**TBXAS1 Thromboxane-A synthase, Homo sapiens [P24557]**

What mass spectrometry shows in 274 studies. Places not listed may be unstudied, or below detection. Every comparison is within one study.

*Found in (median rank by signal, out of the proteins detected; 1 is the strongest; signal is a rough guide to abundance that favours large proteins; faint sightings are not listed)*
* platelets  rank 160 of 3100 (7 studies, 110 to 740)
* occipital artery  rank 210 of 4200 (1 study)
* pleura  rank 330 of 5500 (1 study)
* blood platelets  rank 240 of 2600 (4 studies, 120 to 450)
* cerebral thrombus  rank 110 of 530 (1 study)
* monocytes (Homo sapiens with Zika virus)  rank 310 of 2800 (1 study)
* AML blasts  rank 450 of 5800 (2 studies, 220 to 690)
* iPSC-derived microglia  rank 460 of 4800 (4 studies, 250 to 750)
* macrophages  rank 430 of 3600 (2 studies, 310 to 540)
* temporal artery  rank 490 of 4200 (1 study)
* mature monocyte-derived dendritic cells (Homo sapiens with human herpesvirus 1)  rank 480 of 3800 (1 study)
* monocyte-derived mature dendritic cells (Homo sapiens with Human alphaherpesvirus 2)  rank 520 of 3900 (1 study)
* blood  rank 500 of 3400 (1 study)
* peripheral blood leukocytes  rank 590 of 4100 (1 study)
* HEL cells  rank 700 of 5500 (1 study)
* monocyte-derived mature dendritic cells (Homo sapiens with Human alphaherpesvirus 1)  rank 630 of 3900 (1 study)
* bronchoalveolar lavage fluid  rank 710 of 4600 (1 study)
* mature monocyte-derived dendritic cells  rank 650 of 3800 (1 study)
* acute myeloid leukemia cells  rank 700 of 4300 (1 study)
* mature monocyte-derived dendritic cells (Homo sapiens with human herpesvirus 2)  rank 680 of 3800 (1 study)
* monocytes  rank 620 of 3000 (3 studies, 240 to 1800)
* skin-derived mast cells  rank 740 of 4100 (1 study)
* peripheral blood leukemia cells  rank 910 of 5600 (3 studies, 680 to 1100)
* mural thrombus  rank 510 of 1700 (1 study)
* monocyte-derived mature dendritic cells  rank 770 of 3900 (1 study)
* monocyte-derived macrophages  rank 770 of 3900 (10 studies, middle half 460 to 930)
* AML cells  rank 910 of 5400 (2 studies, 640 to 1200)
* intermediate monocytes  rank 800 of 4100 (1 study)
* blood neutrophils  rank 800 of 3900 (8 studies, middle half 700 to 980)
* peripheral blood AML blasts  rank 970 of 5500 (1 study)
* monocyte-derived dendritic cells  rank 600 of 2100 (1 study)
* bone marrow plasma cells  rank 1100 of 5900 (1 study)
* liver metastasis  rank 1100 of 7000 (1 study)
* CD34+ bone marrow cells  rank 890 of 4100 (1 study)
* skin tumor  rank 340 of 530 (1 study)
* leukocytes  rank 450 of 880 (1 study)
* dentate gyrus  rank 1100 of 4900 (1 study)
* skin mast cells  rank 860 of 2900 (1 study)
* leukemic stem/progenitor cells  rank 1400 of 7800 (1 study)
* microglia  rank 1400 of 7200 (1 study)
* sonicate fluid  rank 860 of 2700 (1 study)
* adipose tissue mast cells  rank 910 of 3000 (1 study)
* bile duct  rank 1200 of 4600 (1 study)
* enteroids  rank 1400 of 6300 (1 study)
* sputum  rank 930 of 2600 (1 study)
* KBM-7 cells  rank 1600 of 7500 (1 study)
* pancreatic tumor  rank 1600 of 7600 (3 studies, 1500 to 3100)
* thrombus  rank 800 of 1800 (2 studies, 210 to 1400)
* neutrophils  rank 1100 of 3100 (4 studies, 880 to 1300)
* intestinal epithelial cell monolayers  rank 1400 of 5500 (1 study)
* peripheral blood mononuclear cells  rank 1500 of 6300 (3 studies, 500 to 1800)
* lung  rank 1600 of 7300 (4 studies, 1200 to 2800)
* colorectal cancer organoid cells  rank 1400 of 4700 (2 studies)
* proximal tubular epithelial cells  rank 1700 of 6400 (1 study)
* mobilized peripheral blood CD34+ cells  rank 1900 of 8300 (1 study)
* iPSC-derived macrophages  rank 1400 of 4500 (4 studies, 590 to 1700)
* craniopharyngioma  rank 1300 of 3600 (1 study)
* NB4 cells  rank 1500 of 4900 (2 studies, 700 to 2300)
* NUGC-4 cells  rank 1000 of 2300 (1 study)
* MUTZ-3 cells  rank 1400 of 4200 (1 study)
* epithelium overlying fibroblastic foci  rank 1100 of 2500 (1 study)
* liver sinusoidal endothelial cells  rank 2000 of 6800 (1 study)
* ME-1 cells  rank 1900 of 5800 (1 study)
* U937 cells  rank 1900 of 5800 (5 studies, 1500 to 2900)
* colorectal tumor  rank 1800 of 5100 (4 studies, 1700 to 3000)
* circulating osteoprogenitor cells  rank 1400 of 2900 (1 study)
* 3D bone model  rank 1500 of 3300 (1 study)
* synovial membrane  rank 2200 of 7000 (1 study)
* Calu-3 cells  rank 2300 of 7400 (2 studies, 2200 to 2400)
* jejunal enteroids  rank 2200 of 6700 (1 study)
* PLB-985 cells  rank 2100 of 5900 (1 study)
* lung alveoli  rank 1200 of 1700 (1 study)
* lung tumor  rank 2000 of 4700 (5 studies, 1100 to 2800)
* Calu-3 cells (Homo sapiens with Severe acute respiratory syndrome coronavirus 2)  rank 2500 of 7400 (4 studies, 2300 to 3000)
* NUGC cells  rank 1400 of 2200 (1 study)
* U1 cells (Homo sapiens with Human immunodeficiency virus 1)  rank 2400 of 6400 (1 study)
* carotid artery  rank 1400 of 2200 (1 study)
* tumor-associated macrophages  rank 2000 of 4700 (2 studies, 480 to 3600)
* aortic valve  rank 1800 of 3800 (1 study)
* pelvis  rank 2200 of 5400 (1 study)
* PL-21 cells  rank 2300 of 5700 (1 study)
* patient-derived tumoroids  rank 2400 of 6600 (1 study)
* SU.86.86 cells  rank 2700 of 7900 (1 study)
* pancreatic stroma  rank 2200 of 5300 (1 study)
* kidney  rank 2100 of 4600 (2 studies, 470 to 3700)
* MOLM-13 cells  rank 2700 of 7600 (2 studies, 2400 to 3000)
* CD4+ CAR-T cells  rank 2200 of 5100 (1 study)
* adrenal gland  rank 2500 of 6300 (3 studies, 2500 to 2800)
* breast tumor  rank 2200 of 4800 (2 studies, 2000 to 2400)
* low-density neutrophils  rank 1800 of 3200 (1 study)
* CD34+ hematopoietic stem/progenitor cells  rank 2600 of 7000 (1 study)
* MDA-MB-231 cells  rank 2500 of 6400 (7 studies, 2000 to 6100)
* prostate tumor orthograft (Homo sapiens with Mus musculus)  rank 1800 of 3100 (1 study)
* liver  rank 2200 of 4800 (16 studies, middle half 1700 to 2600)
* carotid atherosclerotic plaque  rank 2100 of 4400 (1 study)
* coronary artery endothelial cells  rank 2200 of 4800 (1 study)
* exocrine pancreas parenchyma  rank 2500 of 5900 (1 study)
* A-498 cells  rank 2800 of 7400 (1 study)
* glioblastoma  rank 3000 of 8300 (2 studies, 1800 to 4100)
* THP-1 macrophages (Homo sapiens with Vaccinia virus)  rank 2800 of 7200 (1 study)
* vertebra  rank 2600 of 5700 (1 study)
* Burkitt lymphoma tumor  rank 2400 of 4900 (1 study)
* mitral valve  rank 1900 of 3000 (1 study)
* rectal cancer  rank 2200 of 4000 (1 study)
* skin  rank 2100 of 3800 (2 studies, 2000 to 2200)
* T cells  rank 2500 of 5100 (3 studies, 1400 to 2800)
* TEX cells  rank 2800 of 6800 (1 study)
* vertebra bone marrow  rank 2500 of 5400 (1 study)
* melanoma  rank 2700 of 6100 (2 studies, 2600 to 2800)
* head and neck squamous cell carcinoma tumor  rank 3400 of 9200 (1 study)
* ovarian tumor  rank 3000 of 7300 (3 studies, 690 to 3800)
* PC-3 and PC-3M cells  rank 1800 of 2600 (1 study)
* pelvis bone marrow  rank 2600 of 5500 (1 study)
* skull  rank 2500 of 5100 (1 study)
* jejunal mucosa  rank 2900 of 6400 (1 study)
* colon mucosa  rank 2500 of 4600 (2 studies, 2400 to 2500)
* HCCLM3 cells  rank 2800 of 5800 (1 study)
* UT-7 cells  rank 2800 of 5900 (1 study)
* heart  rank 2400 of 4200 (1 study)
* medulloblastoma  rank 3300 of 8200 (1 study)
* medulloblastoma tumor  rank 3400 of 8300 (1 study)
* colorectal adenoma  rank 2700 of 5200 (2 studies, 2500 to 2900)
* THP-1 macrophages  rank 2800 of 5600 (4 studies, 960 to 3300)
* Mono-Mac-6 cells  rank 3000 of 6000 (1 study)
* pancreatic tumor epithelium  rank 2200 of 3200 (1 study)
* WM239A cells  rank 3400 of 7200 (1 study)
* PC-3 cells  rank 3400 of 7500 (3 studies, 1700 to 3900)
* brain  rank 3200 of 6300 (1 study)
* hepatic stellate cells  rank 3300 of 6400 (1 study)
* MM6 cells  rank 3200 of 5900 (1 study)
* hippocampus  rank 3000 of 5300 (1 study)
* colon  rank 2800 of 4400 (5 studies, 1900 to 3400)
* tumor pericytes  rank 3100 of 5600 (1 study)
* KM12L4a cells  rank 3200 of 5600 (1 study)
* KM12SM cells  rank 3500 of 6700 (1 study)
* thoracic aorta  rank 3500 of 6800 (1 study)
* KM12 cells  rank 2800 of 4300 (1 study)
* pancreas  rank 3400 of 6200 (1 study)
* oral squamous cell carcinoma  rank 2900 of 4600 (1 study)
* breast  rank 3500 of 6600 (2 studies, 3100 to 4000)
* thyroid gland  rank 2800 of 4000 (1 study)
* SIG-M5 cells  rank 3500 of 5800 (1 study)
* high-grade glioma  rank 3100 of 4600 (1 study)
* EOL-1 cells  rank 3500 of 5900 (1 study)
* colon organoids  rank 3400 of 5400 (2 studies, 2200 to 4500)
* CD4+CCR6+ T cells  rank 3200 of 5000 (1 study)
* subcutaneous adipose tissue  rank 3300 of 4800 (2 studies, 2700 to 3800)
* CD4+ T cells  rank 4200 of 7700 (2 studies, 3700 to 4700)
* A549 cells (Homo sapiens with Influenza A virus)  rank 4500 of 8800 (2 studies, 3900 to 5100)
* intestinal organoid monolayers (Homo sapiens with microbial community)  rank 4000 of 6300 (1 study)
* cerebral cortex  rank 3700 of 5500 (1 study)
* CD8+ CAR-T cells  rank 4200 of 6400 (1 study)
* OCI-AML2 cells  rank 4100 of 6100 (1 study)
* LNCaP cells  rank 5100 of 8800 (1 study)
* HFFF-TERT fibroblasts (Homo sapiens with Human betaherpesvirus 5)  rank 4800 of 7800 (1 study)
* HT-29 cells  rank 5200 of 9400 (2 studies, 5000 to 5400)
* A549 cells  rank 4900 of 7700 (8 studies, middle half 4500 to 5300)
* IMR-90 cells  rank 5100 of 8500 (1 study)
* metastatic pancreatic ductal adenocarcinoma tumor  rank 4700 of 7000 (1 study)
* colon goblet cells  rank 4600 of 6800 (1 study)
* placenta barrier model  rank 4700 of 7000 (1 study)
* T-ALL cells  rank 4900 of 7500 (1 study)
* MV4-11 cells  rank 5200 of 8100 (2 studies, 4600 to 5800)
* cardiac endothelial cells  rank 5800 of 8400 (1 study)
* LS180 cells  rank 6900 of 11000 (1 study)
* MDA-MB-468 cells  rank 7300 of 11000 (1 study)

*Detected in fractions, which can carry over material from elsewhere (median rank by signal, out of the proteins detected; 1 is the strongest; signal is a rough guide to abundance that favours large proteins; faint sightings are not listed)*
* platelets, extracellular vesicles  rank 140 of 810 (1 study)
* metastatic melanoma tissue, extracellular vesicles  rank 420 of 6000 (1 study)
* blood plasma, extracellular vesicles  rank 230 of 1500 (5 studies, 73 to 380)
* platelets, secretome  rank 340 of 1900 (1 study)
* plasma cells, cell surface  rank 620 of 3500 (1 study)
* lung, extracellular vesicles  rank 500 of 1800 (1 study)
* ascites, extracellular vesicles  rank 860 of 2900 (1 study)

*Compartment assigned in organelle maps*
* endoplasmic reticulum  MRC-5 cells, HFFF2 cells, fibroblasts, THP-1 cells

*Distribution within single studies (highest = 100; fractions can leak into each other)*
* HL-60 cells 100, ME-1 cells 65, MM1 cells 59, PLB-985 cells 49, down to SD-1 cells 1
* SEM cells 100, NALL-1 cells 94, ALL-PO cells 67, Kasumi-10 cells 49, down to COG-LL-402h cells 10
* SU.86.86 cells 100, TT cells 1
* stromal vascular fraction 100, white adipose tissue 18, adipocytes 15
* NOMO-1 cells 100, MOLM-16 cells 20, K562 cells 3

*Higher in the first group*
* ascending colon biopsies from pediatric patients; Crohn's disease affected area vs control: 2.3-fold (n=32)
* ascending colon biopsies from pediatric patients; ulcerative colitis affected area vs control: 3.2-fold (n=30)
* engineered cardiac microtissues from human embryonic stem cell-derived cardiomyocytes and fibroblasts; hESC-macrophage engraftment vs no macrophages, day 3: 1.9-fold (n=7)
* colon mucosa from surgical resections of humans; inflamed Crohn's disease vs non-IBD control: 1.6-fold (n=8)
* frontal cortex tissue homogenates from human donors; cerebral amyloid angiopathy vs non-demented controls (Braak 0-3): 1.8-fold (n=5)
* human HCC827 lung adenocarcinoma cells; gefitinib-resistant HCC827/GR vs parental HCC827: quantified only in GR resistant (n=3)
* human HL-60 acute myeloid leukemia cells; venetoclax-azacitidine resistant subline vs parental: 4-fold (n=4)
* human HT-1080 fibrosarcoma cells; elesclomol with CuCl2 vs vehicle (DMSO): 1.3-fold (n=3)
* human HT-1080 fibrosarcoma cells; RSL3 vs vehicle (DMSO): 1.5-fold (n=3)
* NP-40-soluble fraction of human IMR90 lung fibroblasts; replicative senescent vs proliferative: 1.7-fold (n=4)
* NP-40-soluble fraction of human IMR90 lung fibroblasts; replicative senescent vs proliferative, both ATP-supplemented: 1.8-fold (n=4)
* total lysate of human IMR90 lung fibroblasts; replicative senescent vs proliferative: 1.9-fold (n=4)
* proliferative early-passage human IMR90 lung fibroblasts; Inflachromene (5 days) vs untreated: 7.7-fold (n=3)
* proliferative early-passage human IMR90 lung fibroblasts; serum starvation (0.01% FBS, 1 day) vs complete medium: 2.4-fold (n=3)
* infrarenal abdominal aorta tissue from human adults; aneurysm tissue without thrombus vs control aorta: 7.4-fold (n=5)
* human LNCaP cells; compound T (48 h) vs DMSO: 1.9-fold (n=3)
* membrane proteins from human lung adenocarcinoma cell lines; CL1-5 cell line vs CL1-0 cell line: quantified only in CL1-5 (n=3)
* human MDA-MB-231 breast cancer cells; palbociclib (7 days) vs DMSO, in serum-containing medium: 1.4-fold (n=2)
* monocyte-derived myeloid cells from healthy human blood donors; CAF-induced MDSC vs immature dendritic cells: 1.7-fold (n=3)
* formalin-fixed paraffin-embedded pancreas tissue from people; pancreatic ductal adenocarcinoma vs normal: quantified only in ductal adenocarcinoma (n=9)
* human PC3 cells; compound T (48 h) vs DMSO: 1.7-fold (n=3)
* post-mortem middle temporal lobe grey matter from human donors; late-onset Alzheimer's disease vs age-matched cognitively unimpaired older controls: 1.6-fold (n=31)
* undifferentiated human THP-1 monocytic cells; 20 nm ammonium gold nanoparticles (15 µg/mL, 24 h) vs untreated: 2-fold (n=3)
* PMA-differentiated human THP-1 macrophages vs human THP-1 cells; PMA-differentiated M0 macrophages vs undifferentiated THP-1 monocytes: 3.6-fold (n=3)
* human U1 promonocytic cells latently infected with HIV-1; prostratin vs untreated: 1.6-fold (n=3)
* human U1 promonocytic cells latently infected with HIV-1; DON plus prostratin vs untreated: 1.3-fold (n=3)
* human U937 promonocytic cells; DON vs untreated: 1.3-fold (n=3)
* human U937 promonocytic cells; DON plus prostratin vs untreated: 1.4-fold (n=3)
* tissue-engineered human veins; reconditioning with whole blood vs decellularized: 3.7-fold (n=15)
* human WI-38 fibroblast cells; aging vs control: 2-fold

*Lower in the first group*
* adrenal gland tissue from children; adrenocortical tumour vs normal adrenal tissue: 1.6-fold (n=32)
* primary B cells isolated from human peripheral blood and cultured; EBV infection (4 days) vs uninfected: 1.7-fold (n=3)
* primary human coronary artery endothelial cells cultured for 7 days; 1% O2 vs 20% O2 for 7 days: 2.3-fold (n=5)
* human HCCLM3 hepatocellular carcinoma cells; TGFB1 (10 ng/mL, 48 h) vs untreated: 1.5-fold (n=3)
* human jejunal enteroids derived from adult stem cells; basal-out suspension culture vs Matrigel culture, both in differentiation medium for 6 days: 1.8-fold (n=4)
* human jejunal enteroids derived from adult stem cells; apical-out suspension culture vs Matrigel culture, both in differentiation medium for 6 days: 4.6-fold (n=4)
* liver tissue from patients with hepatocellular carcinoma; hepatocellular carcinoma tumor vs adjacent non-tumor tissue: 2.6-fold (n=124)
* human MDA-MB-231 breast cancer cells; Melbourne Medium vs conventional DMEM, both in 2D culture: 2.2-fold (n=4)
* human MDA-MB-231 breast cancer cells; CX-5461 (18 h) vs untreated: 1.5-fold (n=5)
* in vitro polarized macrophages derived from blood monocytes of healthy donors; M1 polarization (LPS + IFN-gamma) vs M2 polarization (IL-4 + IL-13): 1.8-fold (n=3)
* laser-microdissected grey matter of temporal cortex from human post-mortem brain; semantic dementia vs non-demented controls: 2.6-fold (n=22)

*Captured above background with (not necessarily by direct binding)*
* neutravidin pull-downs of clicked probe-labeled proteins from human epithelial cancer cells; x-alk-IAA probe with UV vs without UV: quantified only in x-alk-IAA UV (n=4)
* WEL028 probe streptavidin pull-downs from human HL-60 cells differentiated towards macrophages with PMA (16 nM, 48 h); WEL028 (1 µM, 48 h) probe pull-down vs DMSO vehicle, FES S700C knock-in: quantified only in S700C WEL028 (n=3)

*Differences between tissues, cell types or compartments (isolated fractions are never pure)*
* Homo sapiens; primary adipocytes vs stromal vascular fraction: 6.9-fold lower (n=7)
* Homo sapiens blood plasma; extracellular vesicles vs neat plasma: quantified only in plasma EVs (n=2, technical repeats)
* archival FFPE triple-negative breast cancer tissue, laser-microdissected cellular neighborhoods; immune-enriched vs tumor-enriched cellular neighborhood: 17-fold higher (n=4)
* Homo sapiens CD4+ T cells; membrane/organelle fraction vs cytosol, resting cells: 3-fold higher (n=3)
* laser-capture microdissected formalin-fixed lung tissue from humans; epithelium overlying fibroblastic foci vs IPF alveoli: 2-fold higher (n=11)
* laser-microdissected epithelial cells from human fallopian tube lesions and high-grade serous carcinoma; FOXJ1-positive vs FOXJ1-negative epithelium: 1.5-fold lower (n=25)
* laser-capture microdissected formalin-fixed lung tissue from humans; fibroblastic foci vs IPF alveoli: 3.1-fold lower (n=12)
* Homo sapiens; low-density vs normal-density neutrophils, both from G-CSF-treated donors: 3.7-fold lower (n=6)
* Homo sapiens; low-density vs normal-density neutrophils, both after surgery: 4-fold lower (n=4)
* Homo sapiens; whole adipose tissue vs stromal vascular fraction: 5-fold lower (n=7)